**Tpgs2 – Tubulin polyglutamylase complex subunit 2, Mus musculus**

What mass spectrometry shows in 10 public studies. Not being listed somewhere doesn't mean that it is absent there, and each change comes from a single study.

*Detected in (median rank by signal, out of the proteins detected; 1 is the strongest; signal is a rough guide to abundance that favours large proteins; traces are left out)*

  round spermatids  no. 3500 of 7000 (1 study)
  spermatocytes  no. 4000 of 7000 (1 study)
  brain  no. 5100 of 8400 (2 studies, 3900 to 6300)
  dorsal root ganglion  no. 5300 of 8800 (2 studies, 4600 to 6000)
  hippocampus  no. 5000 of 7500 (2 studies, 4800 to 5200)
  cortical neurons  no. 5700 of 8600 (1 study)

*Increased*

  oxaliplatin (50 uM, 48 h) vs vehicle [cultured dorsal root ganglion explants of adult wild-type mice]: 1.5-fold (n=4)
  zygotene vs leptotene spermatocytes [sorted male germ cells from mouse testis]: 1.6-fold (n=3)

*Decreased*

  spared nerve injury vs sham surgery, 14 days after [sciatic nerve of 4-week-old male mice]: 2-fold (n=6)

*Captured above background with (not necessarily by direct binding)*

  Advillin-Cre TurboID vs Cre-negative control, both given biotin water [streptavidin pull-downs from L3-L5 dorsal root ganglia of adult mice fed biotin water]: quantified only in TurboID neurons (n=8)
  Homer1 intrabody-TurboID vs control TurboID [biotinylated proteins captured from hippocampal CA1 pyramidal neurons of mice]: 4.4-fold (n=4)